KDELC1 (CAP10 domain-containing protein), Gallus gallus

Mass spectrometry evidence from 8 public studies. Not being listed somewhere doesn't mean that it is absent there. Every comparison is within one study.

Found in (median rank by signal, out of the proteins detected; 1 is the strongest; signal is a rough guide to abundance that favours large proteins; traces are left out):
• chondrogenic micromass culture | rank 1400 of 5900 (1 study)
• midbrain | rank 1500 of 5800 (1 study)
• embryonic fibroblasts | rank 1200 of 2300 (1 study)
• liver | rank 2000 of 5300 (1 study)
• bursa of Fabricius (Gallus gallus with Reticuloendotheliosis virus) | rank 2400 of 5600 (1 study)
• DT40 cells | rank 3200 of 6100 (1 study)
• brain | rank 4000 of 6300 (1 study)

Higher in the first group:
• day 15 vs day 1 of chondrogenic culture [chondrogenic micromass cultures from chicken embryonic limb bud chondroprogenitor cells]: 3.2× (n=3)
• day 6 vs day 1 of chondrogenic culture [chondrogenic micromass cultures from chicken embryonic limb bud chondroprogenitor cells]: 2.9× (n=3)

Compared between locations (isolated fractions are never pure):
• migrasomes (collagen) vs cell body [Gallus gallus embryo cells]: 2.4× higher (n=3)
• migrasomes (trypsin) vs cell body [Gallus gallus embryo cells]: 2.6× higher (n=2)